== Butanetriol ==

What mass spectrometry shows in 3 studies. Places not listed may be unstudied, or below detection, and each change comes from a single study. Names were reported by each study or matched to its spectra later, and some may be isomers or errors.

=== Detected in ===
urine (Homo sapiens) [1 study]
fruit (Phoenix dactylifera) [1 study]
seed (Vigna unguiculata) [1 study]

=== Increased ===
seeds of cowpea (Vigna unguiculata); germinated 24 h (30 °C, 6 h light, 110% water) vs soaked 5 h: 76000x (n=3)